## Stool fatty acids and bile acids in ulcerative colitis versus non-IBD controls (reversed-phase LC-MS, negative mode)

Ulcerative colitis is a chronic inflammatory disease of the colon and rectum and, like Crohn's disease, is linked to shifts in the gut microbiota. Stool from ulcerative colitis patients and from non-IBD control subjects in a US clinical cohort and a Dutch validation cohort was compared by untargeted LC-MS. This negative-ion reversed-phase method measures free fatty acids, dicarboxylic acids and bile acids.

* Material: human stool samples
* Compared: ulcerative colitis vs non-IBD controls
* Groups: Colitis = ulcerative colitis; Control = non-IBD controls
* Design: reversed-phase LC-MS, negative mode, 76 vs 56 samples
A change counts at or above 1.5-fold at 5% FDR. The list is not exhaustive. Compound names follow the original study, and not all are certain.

Of 50 compounds compared, 12 were higher and 7 lower in “Colitis” than in “Control”.

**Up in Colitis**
* LPC O-18:0	7.1x, 50/59 agree
* Adrenic acid	3.7x, 50/66 agree
* Glycoursodeoxycholic acid	3.4x, 37/49 agree
* Docosapentaenoic acid	3.4x, 55/73 agree
* Eicosatrienoic acid	3.3x, 53/73 agree
* Arachidonic acid	2.5x, 63/76 agree
* 4-Hydroxystyrene	2.4x, 33/47 agree
* Taurochenodeoxycholic acid	2.3x, 46/64 agree
* Docosahexaenoic acid	2.2x, 55/76 agree
* Eicosapentaenoic acid	2x, 57/75 agree
* Palmitoylethanolamide	1.8x, 24/32 agree
* Nervonic acid	1.6x, 32/41 agree

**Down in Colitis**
* Urobilin	9.1x, 47/63 agree
* Sebacic acid	2.4x, 60/74 agree
* alpha-Linolenic acid	2.4x, 54/75 agree
* Undecanedioic acid	2.3x, 60/73 agree
* Azelaic acid	2.3x, 59/76 agree
* Dodecanedioic acid	1.9x, 61/75 agree
* N-Acetyltyrosine	1.6x, 52/70 agree

Urobilin, a bacterial product of bilirubin, is lower in ulcerative colitis. An ether lysophosphatidylcholine (LPC O-18:0) and long-chain polyunsaturated fatty acids such as adrenic, docosapentaenoic and arachidonic acid are higher, which may partly reflect host membranes or blood shed into the inflamed colon. Medium-chain dicarboxylic acids such as sebacic and azelaic acid are lower.